== Homo sapiens POTE ankyrin domain family member E (POTEE) ==

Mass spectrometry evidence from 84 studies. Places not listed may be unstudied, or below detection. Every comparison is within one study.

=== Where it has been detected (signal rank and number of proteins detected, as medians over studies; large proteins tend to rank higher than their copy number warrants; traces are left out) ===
medulloblastoma	no. 58 of 7200 (1 study)
urothelial cells	no. 70 of 7500 (1 study)
urothelial cells (Homo sapiens with BK polyomavirus)	no. 71 of 7500 (1 study)
fibroblasts (Homo sapiens with Human betaherpesvirus 5)	no. 70 of 6900 (1 study)
SiHa cells	no. 32 of 1400 (1 study)
tonsil	no. 65 of 5000 (1 study)
C-33 A cells	no. 34 of 1400 (1 study)
fibroblasts (Homo sapiens with human cytomegalovirus)	no. 78 of 6600 (1 study)
renal proximal tubular epithelial cells	no. 84 of 7500 (1 study)
renal proximal tubular epithelial cells (Homo sapiens with BK polyomavirus)	no. 93 of 7500 (1 study)
white matter	no. 53 of 1300 (2 studies, 31 to 75)
dental pulp stem cells	no. 100 of 4400 (1 study)
pancreatic cancer cell lines	no. 100 of 3500 (1 study)
trigeminal ganglion	no. 94 of 2300 (1 study)
PSN1 cells	no. 230 of 8900 (1 study)
aortic smooth muscle cells	no. 190 of 5300 (1 study)
colon organoids	no. 200 of 3300 (1 study)
astrocytes	no. 180 of 2400 (1 study)
pancreatic stroma	no. 330 of 5300 (1 study)
teratoma	no. 300 of 3400 (1 study)
esophageal epithelium	no. 260 of 2500 (1 study)
SK-MEL-2 cells	no. 470 of 6600 (1 study)
intestine	no. 330 of 2600 (1 study)
exocrine pancreas parenchyma	no. 670 of 5900 (1 study)
MO3.13 cells	no. 450 of 1800 (2 studies, 36 to 860)
testis	no. 480 of 2000 (1 study)
brain capillary	no. 220 of 390 (1 study)
Purkinje cells	no. 820 of 3400 (1 study)
pluripotent stem cell-derived neurons	no. 990 of 4100 (1 study)
HEL cells	no. 1200 of 5500 (1 study)
brainstem organoids	no. 960 of 3000 (1 study)
thyroid	no. 780 of 1900 (1 study)
kidney cortex	no. 1400 of 6200 (1 study)
GAMG cells	no. 1600 of 7400 (1 study)
RCC4 cells	no. 1500 of 6300 (1 study)
substantia nigra	no. 1400 of 5200 (1 study)
lymph node	no. 900 of 2000 (1 study)
saliva	no. 700 of 1000 (1 study)
OECM-1 cells	no. 1800 of 6700 (1 study)
neural progenitor cells	no. 1100 of 2200 (1 study)
U-87 MG cells	no. 2000 of 7400 (1 study)
neutrophils	no. 1500 of 3900 (2 studies, 1100 to 1900)
cortical neurons	no. 1100 of 2200 (1 study)
A549 cells (Homo sapiens with Influenza B virus)	no. 1800 of 5300 (1 study)
ventricular zone	no. 1300 of 2600 (1 study)
WM-266-4 cells	no. 1300 of 2500 (1 study)
heart left ventricle	no. 1300 of 2500 (1 study)
cortical plate	no. 1400 of 2600 (1 study)
skeletal muscle	no. 1300 of 2100 (3 studies, 1100 to 1300)
HepaRG cells	no. 1400 of 2200 (1 study)
luminal progenitor cells	no. 2300 of 5800 (1 study)
bone marrow mesenchymal stromal cells	no. 2300 of 5800 (1 study)
iPSC-derived cardiac cells	no. 2600 of 6800 (1 study)
microglia	no. 2800 of 7200 (1 study)
HaCaT cells	no. 3000 of 8400 (1 study)
colon mucosa	no. 2200 of 4200 (1 study)
bronchoalveolar lavage fluid	no. 2600 of 4600 (1 study)
pancreatic tumor	no. 3600 of 7600 (1 study)
HUVEC-CS cells	no. 3300 of 5900 (1 study)
iPSC-derived dopaminergic neurons	no. 4000 of 8800 (1 study)
mammary epithelial and breast cancer cell lines	no. 2900 of 4300 (1 study)
acute myeloid leukemia cells	no. 3000 of 4300 (1 study)
Mono-Mac-6 cells	no. 3700 of 6000 (1 study)
Jurkat cells	no. 4200 of 7500 (1 study)
Ramos cells	no. 4000 of 6800 (1 study)
synovial fibroblasts	no. 3700 of 6000 (1 study)
OVCAR-3 cells	no. 4200 of 7300 (1 study)
embryonic stem cells	no. 5000 of 7200 (1 study)

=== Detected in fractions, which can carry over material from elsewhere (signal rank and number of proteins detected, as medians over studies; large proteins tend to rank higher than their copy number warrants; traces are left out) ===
NCCIT cells, membranes	no. 5 of 3400 (1 study)
MRC-5 cells, membranes	no. 13 of 870 (1 study)
H69AR cells, membranes	no. 21 of 830 (1 study)
subventricular zone, extracellular matrix	no. 27 of 700 (1 study)
frontal cortex, extracellular matrix	no. 40 of 900 (1 study)
retina, extracellular vesicles	no. 56 of 1300 (1 study)
middle frontal gyrus, membranes	no. 65 of 1700 (1 study)
prefrontal cortex, extracellular vesicles	no. 63 of 820 (1 study)
pancreatic cancer cell lines, cell surface	no. 150 of 3600 (1 study)
MCF-12F cells, mitochondria	no. 110 of 2100 (1 study)
pancreatic cancer cell lines, nucleus	no. 150 of 2800 (1 study)
brain microvascular endothelial cells, extracellular vesicles	no. 330 of 2900 (1 study)
K562 cells, lysosomes	no. 500 of 3700 (1 study)
T47D cells, mitochondria	no. 550 of 2100 (1 study)
fetal cortex cerebroids, soluble ECM fraction	no. 680 of 2800 (1 study)
MDA-MB-231 cells, mitochondria	no. 630 of 2100 (1 study)
PNT2 cells, membranes	no. 800 of 3000 (1 study)
neuroblastoma xenograft, plasma membrane	no. 1300 of 4300 (1 study)

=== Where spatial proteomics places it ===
cytosol	NCI-H727 cells
mitochondrial inner membrane, mitochondrial intermembrane space	HEK293 cells

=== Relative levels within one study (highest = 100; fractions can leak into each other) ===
PNT2 cells membranes 100, SK-BR-3 cells membranes 33, Caco-2 cells membranes 24
fractions of neural stem cells: nucleus 100, whole 53, cytosol 40
fractions of DiFi cells: extracellular vesicles 100, heavy extracellular vesicles 23, non-vesicular fraction 16
MCF-12F cells mitochondria 100, T47D cells mitochondria 14, MDA-MB-231 cells mitochondria 9

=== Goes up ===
intestinal biopsies (ileum or colon) from newly diagnosed, treatment-naive patients and healthy controls | Crohn's disease vs healthy control | 1.6× (n=67)

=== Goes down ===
human A375 melanoma cells | gemcitabine (20 nM, 24 h) vs untreated | 1.8× (n=3)
primary B cells isolated from human peripheral blood and cultured | EBV infection (4 days) vs uninfected | 1.4× (n=3)
human HT-29 colorectal adenocarcinoma cells | 25 µM mitragynine (24 h) vs DMSO vehicle | 2.6× (n=5)
human HT-29 colorectal adenocarcinoma cells | 50 µM mitragynine (24 h) vs DMSO vehicle | 2.2× (n=5)
lysosomes isolated by Lyso-IP from human K562 CRISPRi cells (total lysosomal extract) | ATP6V1E1 knockdown vs non-targeting control | 2.9× (n=3)

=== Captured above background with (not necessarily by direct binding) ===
human cerebrospinal fluid peptides in the flow-through of mixed-mode anion exchange glycopeptide enrichment | nanoparticle set B enrichment vs no nanoparticles | 4× (n=2)
streptavidin pull-downs of mitochondrial fractions from human cultured cells expressing TurboID (BF) fusions | ATP5A pull-down vs mitochondrial-targeted control, empty vector, DMSO | 2.2× (n=3)

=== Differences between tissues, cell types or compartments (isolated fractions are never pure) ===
conditioned medium of human DiFi colorectal cancer cells | exomeres vs extracellular vesicle pellet, 2D culture | 2.3× lower (n=3)
conditioned medium of human DiFi colorectal cancer cells | supermeres vs extracellular vesicle pellet, 2D culture | 9× lower (n=3)
conditioned medium of human DiFi colorectal cancer cells | exomeres vs extracellular vesicle pellet, 3D culture | 2.4× lower (n=3)
conditioned medium of human DiFi colorectal cancer cells | supermeres vs extracellular vesicle pellet, 3D culture | 5.5× lower (n=3)
conditioned medium of human DiFi colorectal cancer cells grown in a 3D hollow-fiber bioreactor | non-vesicular fraction vs small EVs | 5.9× lower (n=4)
laser-microdissected formalin-fixed paraffin-embedded lung sections from people with idiopathic pulmonary fibrosis | blood vessels vs alveoli | 2.8× higher (n=3)
human neural stem cells | nucleus vs whole cell input | 1.9× higher (n=4)
human neural stem cells | nucleus vs cytosol | 2.5× higher (n=4)
human SW480 colorectal cancer cells | small extracellular vesicles vs cell lysate | quantified only in SW480 sEV (n=3)
human SW480 colorectal cancer cells | large extracellular vesicles vs cell lysate | quantified only in SW480 lEV (n=3)
human SW620 colorectal cancer cells | small extracellular vesicles vs cell lysate | quantified only in SW620 sEV (n=3)
human SW620 colorectal cancer cells | large extracellular vesicles vs cell lysate | quantified only in SW620 lEV (n=3)
human SW620 colorectal cancer cells | small membrane-bound remnants vs cell lysate | quantified only in SW620 sMB-R (n=3)
Homo sapiens | fibroblast-like synoviocytes vs mesenchymal stromal cells | 3.1× lower (n=5)